Danio rerio efemp2a (EGF-containing fibulin-like extracellular matrix protein 2)

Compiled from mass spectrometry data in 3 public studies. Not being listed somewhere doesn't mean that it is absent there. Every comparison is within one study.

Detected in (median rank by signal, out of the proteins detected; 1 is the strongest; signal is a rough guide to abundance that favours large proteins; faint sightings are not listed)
larval trunk; no. 750 of 6800 (1 study)
PAC2 cells; no. 2000 of 6400 (1 study)
larva; no. 4100 of 6000 (1 study)

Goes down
zebrafish PAC2 embryonic cell line cultured cells | day 28 (late stationary phase) vs day 4 (early exponential phase) | 1.5× (n=3)
zebrafish PAC2 embryonic cell line cultured cells | day 18 (early stationary phase) vs day 7 (mid-exponential phase) | 2.1× (n=3)